# CA12 Carbonic anhydrase 12, Homo sapiens

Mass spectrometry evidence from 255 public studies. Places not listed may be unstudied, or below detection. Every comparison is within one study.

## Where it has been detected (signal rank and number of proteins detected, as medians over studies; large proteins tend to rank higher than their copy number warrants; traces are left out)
- A549-ACE2 cells (Homo sapiens with Severe acute respiratory syndrome-related coronavirus)	#290 of 5700 (1 study)
- MDA-MB-415 cells	#450 of 4000 (1 study)
- colon goblet cells	#620 of 6800 (1 study)
- H1944 cells	#460 of 2700 (1 study)
- intestinal epithelial cell monolayers	#680 of 5500 (1 study)
- skin organoid epidermis	#840 of 7100 (1 study)
- HCC1937 cells	#730 of 4100 (1 study)
- A549 cells (Homo sapiens with Influenza A virus)	#1000 of 7100 (4 studies, 780 to 1700)
- A-498 cells	#1000 of 5300 (2 studies, 920 to 1100)
- HCCLM3 cells	#1100 of 5800 (1 study)
- A549 cells (Homo sapiens with Human adenovirus C serotype 5)	#1100 of 5600 (1 study)
- kidney cortex	#1000 of 4600 (2 studies, 790 to 1200)
- A549 cells	#1200 of 6200 (29 studies, middle half 750 to 1400)
- T47D cells	#1100 of 4800 (7 studies, 240 to 2000)
- A549 cells (Homo sapiens with Severe acute respiratory syndrome coronavirus 2)	#990 of 4100 (4 studies, 290 to 2000)
- kidney	#960 of 3100 (6 studies, 530 to 1700)
- head and neck squamous cell carcinoma tumor	#1700 of 9200 (1 study)
- Caki-2 cells	#1100 of 3300 (1 study)
- renal proximal tubular epithelial cells	#1600 of 6400 (1 study)
- renal proximal tubular epithelial cells (Homo sapiens with BK polyomavirus)	#1600 of 6400 (1 study)
- enteroids	#1700 of 6300 (1 study)
- colon mucosa	#1400 of 3700 (4 studies, 750 to 1600)
- kidney tubulointerstitium	#1800 of 6800 (1 study)
- UMRC-2 cells	#1100 of 2400 (1 study)
- patient-derived tumoroids	#1900 of 6600 (1 study)
- kidney tubules	#1600 of 5000 (1 study)
- A549 cells (Homo sapiens with Simian adenovirus Y25 with Severe acute respiratory syndrome coronavirus 2)	#1900 of 6400 (1 study)
- colon	#1600 of 4400 (5 studies, 1100 to 2800)
- A549-ACE2 cells	#1800 of 5700 (3 studies, 320 to 3100)
- jejunal enteroids	#2000 of 6700 (1 study)
- intestinal organoid monolayers (Homo sapiens with microbial community)	#2000 of 6300 (1 study)
- BT12 cells	#1300 of 2400 (1 study)
- breast tumor	#1600 of 3900 (6 studies, 680 to 4400)
- A549-hACE2 cells	#2200 of 6700 (1 study)
- ascending colon	#1300 of 2300 (1 study)
- A549-ACE2 cells (Homo sapiens with Severe acute respiratory syndrome coronavirus 2)	#2000 of 5700 (3 studies, 340 to 3100)
- H460 cells	#1500 of 3000 (1 study)
- urine	#1300 of 2100 (4 studies, 930 to 1500)
- colon organoids	#2100 of 5400 (2 studies, 2000 to 2200)
- patient-derived glioblastoma cells	#1800 of 4100 (1 study)
- U-87 MG cells	#2500 of 7400 (3 studies, 770 to 4900)
- GSC456 glioblastoma stem cells	#2400 of 7000 (1 study)
- colorectal tumor	#2500 of 7000 (2 studies, 2200 to 2800)
- A549-hACE2 cells (Homo sapiens with Severe acute respiratory syndrome coronavirus 2)	#2400 of 6700 (1 study)
- Huh1 cells	#2300 of 5900 (2 studies, 2100 to 2500)
- urinary bladder	#2000 of 4600 (1 study)
- OV231 cells	#2600 of 7200 (1 study)
- dermal fibroblasts	#2600 of 7500 (2 studies, 1400 to 3900)
- MCF-7 cells	#2200 of 5200 (26 studies, middle half 1600 to 2700)
- pericytes (Homo sapiens with Human immunodeficiency virus 1 with Severe acute respiratory syndrome coronavirus 2)	#2500 of 6500 (1 study)
- pericytes (Homo sapiens with Severe acute respiratory syndrome coronavirus 2)	#2500 of 6500 (1 study)
- diffuse intrinsic pontine glioma cells	#2000 of 3800 (1 study)
- HBLAK cells	#1600 of 2400 (1 study)
- LM2 cells	#2700 of 7100 (1 study)
- organotypic epidermis	#2600 of 6700 (1 study)
- VCaP cells	#2500 of 6300 (2 studies, 2500 to 2600)
- epidermal keratinocytes	#1900 of 3400 (2 studies, 1800 to 2000)
- A549 cells (Homo sapiens with Influenza B virus)	#2400 of 5300 (1 study)
- MKN45 cells	#1600 of 2400 (1 study)
- HPAF-II cells	#1700 of 2700 (1 study)
- pericytes	#2700 of 6500 (1 study)
- mammary xenograft tumor (Homo sapiens with Mus musculus)	#3000 of 8100 (1 study)
- epidermis of skin equivalent	#2000 of 3700 (1 study)
- skin	#2500 of 5200 (3 studies, 2100 to 3200)
- MCF10A cells	#2900 of 7200 (5 studies, 1100 to 5400)
- N/TERT-1 keratinocytes	#2900 of 6900 (1 study)
- SK-OV-3 cells	#2200 of 3900 (2 studies, 1300 to 3000)
- SW1463 cells	#3200 of 8600 (1 study)
- DKFZ-BT66 cells	#2700 of 5700 (1 study)
- SK-BR-3 cells	#2700 of 5600 (3 studies, 1600 to 3700)
- adipose-derived stem cells	#2000 of 3100 (1 study)
- bronchial epithelial cells	#2700 of 5500 (1 study)
- LS180 cells	#3900 of 11000 (1 study)
- pleura	#2800 of 5500 (1 study)
- pancreatic islets	#2600 of 4700 (1 study)
- prostate tumor orthograft (Homo sapiens with Mus musculus)	#2100 of 3100 (1 study)
- SUM159PT cells	#2900 of 5500 (3 studies, 2400 to 3100)
- pancreas	#2900 of 5500 (2 studies, 2900 to 3000)
- esophagus	#2500 of 3900 (2 studies, 1200 to 3900)
- MCF7 and T47D cells	#3500 of 7400 (1 study)
- embryoid bodies	#3900 of 8900 (1 study)
- HT-29 cells	#4100 of 9400 (2 studies, 3100 to 5100)
- BT-549 cells	#3400 of 6100 (2 studies, 2800 to 3900)
- colorectal cancer organoid cells	#2900 of 4700 (2 studies, 2100 to 3800)
- Hs 578T cells	#3300 of 5800 (1 study)
- DKFZ-BT40 cells	#3200 of 5600 (1 study)
- differentiated neural progenitor cells	#3400 of 5900 (1 study)
- exocrine pancreas	#3400 of 5800 (2 studies, 2700 to 4100)
- bladder cancer cell lines	#3100 of 4900 (1 study)
- transplanted colon organoids	#3200 of 4700 (1 study)
- bronchial epithelial cells (Homo sapiens with Severe acute respiratory syndrome-related coronavirus)	#3500 of 5400 (1 study)
- HPNE cells	#3300 of 4900 (1 study)
- astrocytes (Homo sapiens with Human immunodeficiency virus 1 with Severe acute respiratory syndrome coronavirus 2)	#3500 of 5600 (1 study)
- keratinocytes	#3400 of 4900 (1 study)
- ovarian tumor	#4300 of 7700 (2 studies, 3800 to 4800)
- BT-474 cells	#4200 of 7300 (2 studies, 2500 to 5900)
- valve interstitial cells	#4300 of 7600 (1 study)
- MDA-MB-231 cells	#3800 of 5700 (5 studies, 1900 to 5100)
- embryonic stem cells	#4800 of 8900 (1 study)
- astrocytes (Homo sapiens with Severe acute respiratory syndrome coronavirus 2)	#3800 of 5600 (1 study)
- IMR-90 cells	#4400 of 7500 (1 study)
- NCI-H1975 cells	#4700 of 7900 (1 study)
- U2OS cells	#4200 of 6300 (2 studies, 2500 to 5900)
- exocrine pancreas parenchyma	#4000 of 5900 (1 study)
- foreskin fibroblasts	#5000 of 8800 (1 study)
- soleus muscle	#4000 of 5800 (1 study)
- KYSE-270 cells	#4900 of 8300 (1 study)
- Huh7 cells	#5000 of 8200 (5 studies, 3300 to 6500)
- KM12C cells	#4600 of 6800 (1 study)
- breast	#4900 of 7300 (1 study)
- LPS141 cells	#5200 of 8200 (1 study)
- iPSC-derived macrophages	#5600 of 9100 (1 study)
- cerebral organoids	#5100 of 7800 (1 study)
- Huh7 cells (Homo sapiens with Severe acute respiratory syndrome coronavirus 2)	#5100 of 7600 (1 study)
- GAMG cells	#5100 of 7400 (1 study)
- LNCaP cells	#5700 of 8800 (1 study)
- ARPE-19 cells	#5500 of 8300 (1 study)
- kidney tubular epithelial cells	#6300 of 9200 (1 study)
- 1321N1 cells	#7300 of 11000 (1 study)

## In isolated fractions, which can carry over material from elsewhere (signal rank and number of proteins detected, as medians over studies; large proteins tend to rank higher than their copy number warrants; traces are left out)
- MHCC97L cells, culture medium	#46 of 1100 (1 study)
- N/TERT keratinocytes, cell surface	#95 of 2800 (1 study)
- kidney organoids, cell surface	#42 of 350 (1 study)
- A549 cells, early endosomes (Homo sapiens with Influenza A virus)	#200 of 7400 (1 study)
- A549 cells, late endosomes (Homo sapiens with Influenza A virus)	#320 of 7200 (1 study)
- MCF7 cells, extracellular vesicles	#110 of 640 (2 studies, 81 to 150)
- HT-29 cells, culture medium	#280 of 2200 (1 study)
- bone marrow mesenchymal stromal cells, culture medium	#270 of 1900 (1 study)
- ascites, extracellular vesicles	#240 of 1500 (1 study)
- COLO 205 cells, culture medium	#300 of 2200 (1 study)
- 786-O cells, extracellular vesicles	#170 of 690 (1 study)
- kidney tubulointerstitium, cellular fraction	#320 of 2000 (1 study)
- SK-N-AS cells, plasma membrane	#470 of 4400 (1 study)
- glomerulus, cellular fraction	#440 of 2300 (1 study)
- THP-1 macrophages, lipid droplets	#440 of 1600 (1 study)
- colorectal cancer organoids, culture medium	#700 of 3700 (1 study)
- pancreatic stellate cells, cell surface	#490 of 1800 (1 study)
- stem cells from human exfoliated deciduous teeth, culture medium	#610 of 2100 (1 study)
- HT-29 cells, extracellular vesicles	#640 of 2300 (1 study)
- engineered vascular tissue, soluble extract	#2400 of 8100 (1 study)

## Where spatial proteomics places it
- plasma membrane	Flp-In 293 cells, A549 cells
- cytosol (UniProt gives membrane and cell membrane)	SGBS preadipocytes

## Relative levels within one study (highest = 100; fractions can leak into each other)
- kidney cancer cell lines 100, thyroid cancer cells 41, central nervous system cancer cell lines 19, pleura cancer cell lines 17, down to biliary tract cancer cell lines 3
- LCC2 cells 100, MCF7 cells 91, SK-BR-3 cells 55, HCC70 cells 43, down to HCC1937 cells 34
- T47D cells 100, MCF7 cells 49, CAL-51 cells 25, HCC1419 cells 23, down to HCC38 cells 15
- MDA-MB-453 cells 100, SUM185PE cells 50, MDA-MB-231 cells 25, HCC1937 cells 24, down to HCC2157 cells 18
- MDA-MB-453 cells extracellular vesicles 100, ZR-75 cells extracellular vesicles 68, MCF7 cells extracellular vesicles 66, MDA-MB-231 cells extracellular vesicles 5
- SK-BR-3 cells membranes 100, Caco-2 cells membranes 52
- HuH-1 cells 100, Huh7 cells 47, SNU-387 cells 42, Hep3B cells 41, down to HepG2 cells 1
- MCF7 cells 100, NCI-H1975 cells 46, LPS141 cells 36, SK-MEL-147 cells 16
- A549 cells 100, MCF7 cells 35, RKO cells 1, LNCaP cells 1, down to U2OS cells 1
- HuH-1 cells 100, Huh7 cells 47, SNU-387 cells 41, Hep3B cells 41, down to HepG2 cells 1
- NCI-H1437 cells culture medium 100, NCI-H1975 cells culture medium 22
- fractions of MDA-MB-231 cells: small extracellular vesicles 100, large extracellular vesicles 88, blebbisomes 77, motile vesicles 45

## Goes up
- 6 Gy irradiation (48 h) vs untreated, in PBRM1 knockout cells — human 1BR3-hTERT immortalized fibroblasts — 2.3× (n=2)
- PRDX6 knockdown vs control siRNA — human A549 lung carcinoma cells — 1.6× (n=3)
- SARS-CoV-2 infection (24 h) vs mock — human A549-ACE2 cells — 1.5× (n=4)
- SARS-CoV-2 infection vs mock — primary human brain astrocytes cultured from healthy cortical tissue — 1.8× (n=3)
- HIV-1 and SARS-CoV-2 co-infection vs mock — primary human brain astrocytes cultured from healthy cortical tissue — 2.1× (n=3)
- differentiated cells vs stem cells — differentiated epithelial cells of human colon organoids grown in vitro vs stem cells of human colon organoids grown in vitro — 1.7× (n=3)
- cortical organoids (IDMA medium) vs undifferentiated iPSCs — 10-week cortical organoids differentiated from human induced pluripotent stem cells vs human induced pluripotent stem cells (UCLiOO017-A-1 line) — quantified only in IDMA organoid (n=3)
- CHIP knockout vs wild type, both treated with 17-AAG — human cultured cell line — 1.5× (n=3)
- conversion into adipocyte-like cells vs non-converted fibroblasts — normal human dermal fibroblasts cultured in vitro — quantified only in Adipocyte-like (n=6)
- embryoid body differentiation vs undifferentiated stem cells — embryoid bodies differentiated from human HS980 embryonic stem cells vs human HS980 embryonic stem cells — 1.6× (n=3)
- 5 µM FRB44 vs untreated — patient-derived GNS166 glioma stem cells cultured as adherent neural stem cell cultures — 2.2× (n=4)
- YRDC knockdown vs control knockdown, both in high threonine medium — human GSC456 glioblastoma stem cells — 1.3× (n=4)
- RSL3 vs vehicle (DMSO) — human HT-1080 fibrosarcoma cells — 2.1× (n=3)
- 50 µM mitragynine (24 h) vs DMSO vehicle — human HT-29 colorectal adenocarcinoma cells — 2.5× (n=5)
- 10 mM FAC vs untreated — human Huh7 hepatoma cells — 1.6× (n=4)
- LPS (24 h) vs unstimulated — human iPSC-derived macrophages (KOLF2 line) differentiated in culture — 9.9× (n=3)
- Melbourne Medium vs conventional DMEM, both in 2D culture — human MCF-7 breast cancer cells — 2.3× (n=4)
- day 2 vs day 0 of adipogenic induction, no inhibitor — human mesenchymal stem cells during induced adipogenic differentiation — 2.8× (n=3)
- M1 polarization (LPS + IFN-gamma) vs M2 polarization (IL-4 + IL-13) — in vitro polarized macrophages derived from blood monocytes of healthy donors — quantified only in M1 macrophages (n=3)
- wheldone (1 µM, 24 h) vs DMSO — human OVCAR3 ovarian cancer cells — 1.6× (n=3)
- JNJ-64619178 plus indisulam (96 h) vs DMSO — human PSN1 pancreatic cancer cells — 2.7× (n=8)
- differentiation for 10 days vs undifferentiated, wild type — human SH-SY5Y neuroblastoma cells — 1.7× (n=3)
- 7 days after wounding vs 1 day after wounding — full-thickness skin biopsies from leg wounds of healthy older adults — 1.3× (n=14)

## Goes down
- bleomycin (60 ug/mL, 72 h) vs DMSO control — human A549 lung adenocarcinoma cells — 1.8× (n=5)
- ulcerative colitis affected area vs control — ascending colon biopsies from pediatric patients — 2.8× (n=30)
- osteogenic induction for 14 days vs growth medium (day 0), mock control cells — human ASC/TERT1 adipose-derived mesenchymal stem cells carrying an empty vector — 3.7× (n=3)
- osteogenic induction for 14 days vs growth medium (day 0), control shRNA cells — human ASC/TERT1 adipose-derived mesenchymal stem cells carrying a control shRNA vector — 2.6× (n=3)
- SARS-CoV-2 infection vs mock, both vehicle-treated — primary normal human bronchial epithelial cells (NHBE) grown in culture — 4.7× (n=6)
- colon tumour vs non-tumour mucosa — extracellular vesicles isolated from the interstitium of human colon tissue — 6.3× (n=10)
- primary colorectal cancer tumour vs normal colon tissue — formalin-fixed paraffin-embedded tissue from colorectal cancer patients — 3.3× (n=16)
- primary colorectal carcinoma vs normal adjacent mucosa — colon tissue of patients with metastatic colorectal cancer — 12× (n=4)
- colorectal cancer tumor vs adjacent normal tissue — colon tissue from colorectal cancer patients — 3.2× (n=45)
- inflamed Crohn's disease vs non-IBD control — colon mucosa from surgical resections of humans — 3.5× (n=8)
- Torin vs DMSO — cultured human cells (FamC set) — 1.6× (n=4)
- toxic epidermal necrolysis vs healthy skin — pan-cytokeratin-positive keratinocytes laser-microdissected from FFPE skin biopsies of people — 1.8× (n=5)
- Barrett's esophagus vs normal esophagus — esophageal biopsies from humans — 2.2× (n=5)
- HSV-1 infection 36 h vs 0 h — human gingival fibroblasts cultured in vitro — 1.6× (n=3)
- HSV-1 infection 72 h vs 0 h — human gingival fibroblasts cultured in vitro — 1.5× (n=3)
- hydrocortisone (2.75 µM, 48 h) vs vehicle — human H1944 lung adenocarcinoma cells grown after hormone deprivation — 1.7× (n=3)
- TGFB1 (10 ng/mL, 48 h) vs untreated — human HCCLM3 hepatocellular carcinoma cells — 3.2× (n=3)
- follistatin vs untreated — human embryonic stem cell-derived skeletal muscle myotubes (GENEA016 line) differentiated in culture — 1.7× (n=3)
- vaccinia virus infection (18 h) vs mock — human HFFF-TERT fibroblasts, cell-surface glycoprotein enrichment — 1.8× (n=2)
- replicative senescent vs proliferative — NP-40-insoluble fraction of human IMR90 lung fibroblasts — 1.7× (n=4)
- replicative senescent vs proliferative, both ATP-supplemented — NP-40-insoluble fraction of human IMR90 lung fibroblasts — 2.4× (n=4)
- Inflachromene (5 days) vs untreated — proliferative early-passage human IMR90 lung fibroblasts — 2.8× (n=3)
- serum starvation (0.01% FBS, 1 day) vs complete medium — proliferative early-passage human IMR90 lung fibroblasts — 4.3× (n=3)
- hydrogen peroxide (2 h, lysed 24 h later) vs untreated — proliferative early-passage human IMR90 lung fibroblasts — 1.7× (n=3)
- iPSC 201B7 vs parental dermal fibroblasts — human induced pluripotent stem cells 201B7 vs human dermal fibroblasts HDF1388 in culture — quantified only in Fibroblasts (n=3)
- Crohn's disease vs healthy control — intestinal biopsies (ileum or colon) from newly diagnosed, treatment-naive patients and healthy controls — 1.6× (n=67)
- apical-out suspension culture vs Matrigel culture, both in differentiation medium for 6 days — human jejunal enteroids derived from adult stem cells — 4.8× (n=4)
- liver metastasis vs normal adjacent colon mucosa — liver tissue of patients with metastatic colorectal cancer vs colon tissue of patients with metastatic colorectal cancer — 7.9× (n=4)
- compound T (48 h) vs DMSO — human LNCaP cells — 1.6× (n=3)
- transformed M1B26 cells vs MCF10A cells — FACS-sorted green-labelled human M1B26 cells (transformed MCF10A derivative) vs FACS-sorted red-labelled human MCF10A breast epithelial cells — 2.1× (n=5)
- miR-200c knockout vs wild type, both treated with 5 µM doxorubicin for 6 h — human MCF7 breast cancer cells — 1.5× (n=3)
- FGF4 (24 h) vs control — human MCF-7 breast cancer cells — 1.9× (n=3)
- STARD7 shRNA knockdown vs control shRNA — human MCF7 breast cancer cells — 4.7× (n=3)
- long-term estrogen-deprived (LTED) vs parental, both serum-starved and unstimulated — human MCF7 breast cancer cells — 5.2× (n=3)
- tamoxifen-resistant (TAMR) vs parental, both serum-starved and unstimulated — human MCF7 breast cancer cells — 8× (n=3)
- long-term estrogen-deprived (LTED) cells in their own estrogen-free medium vs parental cells in normal medium — human MCF7 breast cancer cells — 3.3× (n=3)
- tamoxifen-resistant (TAMR) cells with 4-hydroxytamoxifen vs parental cells in normal medium — human MCF7 breast cancer cells — 6.9× (n=3)
- long-term estrogen deprivation vs parental regular medium — human MCF7 breast cancer cells — 4.1× (n=3)
- crenolanib vs PDGFB — conditioned medium of human pancreatic stellate cells — 3.3× (n=3)
- compound T (48 h) vs DMSO — human PC3 cells — 2.9× (n=3)
- day 3 vs day 0 of neuronal induction, 2D culture — human ReNcell neural stem cells differentiated into neurons — 2.2× (n=2)
- day 8 vs day 0 of neuronal induction, 2D culture — human ReNcell neural stem cells differentiated into neurons — 1.4× (n=2)
- day 18 vs day 0 of neuronal induction, 2D culture — human ReNcell neural stem cells differentiated into neurons — 1.4× (n=2)
- day 18 vs day 0 of neuronal induction, 3D culture — human ReNcell neural stem cells differentiated into neurons — 1.7× (n=2)
- rosiglitazone vs DMSO (4 days) — in vitro differentiated human SGBS adipocytes — 2.1× (n=4)
- 10 µM TBBPA vs DMSO (4 days) — in vitro differentiated human SGBS adipocytes — 2.6× (n=4)
- 10 µM TBBPS vs DMSO (4 days) — in vitro differentiated human SGBS adipocytes — 2.6× (n=4)
- 10 µM TCBPA vs DMSO (4 days) — in vitro differentiated human SGBS adipocytes — 2.1× (n=4); this study has 5 more such comparisons
- MZ1-resistant vs parental — human SUM159 breast cancer cells — 4.5× (n=4)
- BAP1 overexpression vs control — trophoblast organoids derived from human trophoblast stem cells — 1.6× (n=3)
- aging vs control — human WI-38 fibroblast cells — 1.4×

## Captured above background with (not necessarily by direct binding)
- HA-SARS-CoV-2 ORF3 pull-down vs control pull-down — anti-HA pull-downs from human A549 cells expressing HA-tagged viral proteins — 39× (n=4)
- HA-SARS-CoV ORF3a pull-down vs control pull-down — anti-HA pull-downs from human A549 cells expressing HA-tagged viral proteins — 5× (n=4)
- CD9-TurboID vs cytosolic TurboID, 30 min biotin — streptavidin pull-downs of biotinylated proteins from CD9-knockout human A549 lung epithelial cells — 27× (n=3)
- CD9-TurboID vs cytosolic TurboID, 60 min biotin — streptavidin pull-downs of biotinylated proteins from CD9-knockout human A549 lung epithelial cells — 45× (n=3)
- CD9-TurboID vs cytosolic TurboID, 240 min biotin — streptavidin pull-downs of biotinylated proteins from CD9-knockout human A549 lung epithelial cells — 65× (n=3)
- anti-PD-L1 proximity biotinylation pull-down vs IgG1 isotype control — streptavidin pull-downs of surface proximity-biotinylated proteins from human BLM melanoma cells — 5.6× (n=3)
- furan-biotin BF with NBS oxidation vs DMSO only — avidin pull-downs from cultured human epithelial cells surface-labelled on ice — quantified only in BF + NBS (n=3)
- furan-biotin BF6 with NBS oxidation vs DMSO only — avidin pull-downs from cultured human epithelial cells surface-labelled on ice — quantified only in BF6 + NBS (n=3)
- N-terminally FLAG-HA-tagged FAM98B pull-down vs parental cells without construct — anti-FLAG pull-downs from human HEK Flp-In T-REx 293 cells — 2.2× (n=3)
- biotinylated glycoproteins vs non-biotinylated background, parental cells — cell surface of human 293T cells — 35× (n=4)
- biotinylated glycoproteins vs non-biotinylated background, TECPR2 mutant cells — cell surface of human 293T cells — quantified only in MUT surface (n=4)
- basolateral biotinylated pull-down vs non-biotinylated background — NeutrAvidin pull-downs from polarized human T84 cell monolayers on transwell inserts — 12× (n=4)
- endocytosed biotinylated capture vs control capture, hypoxia — streptavidin pull-downs from human U87MG glioma cells — quantified only in Endocytosed hypoxia (n=3)

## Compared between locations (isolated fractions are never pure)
- dermal stromal cell secretome vs adipose stromal cell secretome — Homo sapiens culture medium — 12× lower (n=3)
- non-vesicular fraction vs small EVs — conditioned medium of human DiFi colorectal cancer cells grown in a 3D hollow-fiber bioreactor — quantified only in Small EVs (n=4)
- MDA-MB-231 exosomes vs MCF7 exosomes — Homo sapiens extracellular vesicles — 13× lower (n=4)
- MoVes vs small EVs — extracellular vesicles from human MDA-MB-231 breast cancer cells — 2× lower (n=3)
- islets vs exocrine tissue, non-pregnant — Homo sapiens — 2.5× lower (n=6)

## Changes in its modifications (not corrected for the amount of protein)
- K343 ubiquitination (GlyGly-Lys) (O43570): SARS-CoV-2 infection (24 h) vs mock — human A549-ACE2 cells — 2.5× higher (n=4)
- K347 ubiquitination (GlyGly-Lys) (O43570): SARS-CoV-2 infection (24 h) vs mock — human A549-ACE2 cells — 1.9× higher (n=4)
- T346 phosphorylation (O43570): 10% serum (10 min) vs untreated — human cardiac myocytes (HCM) in culture — 5× lower (n=4)